Title: TDP

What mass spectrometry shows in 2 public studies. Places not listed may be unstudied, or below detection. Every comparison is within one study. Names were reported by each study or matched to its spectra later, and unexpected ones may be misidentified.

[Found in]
- HOG cells (Homo sapiens) | 1 study
- red blood cells (Homo sapiens) | 1 study
- red blood cells (Homo sapiens with Babesia divergens) | 1 study

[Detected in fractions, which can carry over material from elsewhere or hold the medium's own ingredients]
- erythrocyte culture medium, culture medium (Homo sapiens) | 1 study

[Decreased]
- Babesia divergens infection vs uninfected [culture supernatant of human A+ erythrocyte cultures]: quantified only in Uninfected medium (n=5)